**Gallus gallus ZWILCH – Protein zwilch homolog**

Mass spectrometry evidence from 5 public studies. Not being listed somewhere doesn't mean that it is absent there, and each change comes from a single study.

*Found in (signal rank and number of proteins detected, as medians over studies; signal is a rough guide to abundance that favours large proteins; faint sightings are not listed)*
brain — rank 2100 of 6300 (1 study)
bursa of Fabricius (Gallus gallus with Reticuloendotheliosis virus) — rank 2300 of 5600 (1 study)
chondrogenic micromass culture — rank 3100 of 5900 (1 study)
midbrain — rank 3800 of 5800 (1 study)

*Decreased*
day 15 vs day 1 of chondrogenic culture [chondrogenic micromass cultures from chicken embryonic limb bud chondroprogenitor cells]: quantified only in Day 1 (n=3)

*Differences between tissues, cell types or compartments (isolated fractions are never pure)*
migrasomes (collagen) vs cell body [Gallus gallus embryo cells]: 1.7x higher (n=3)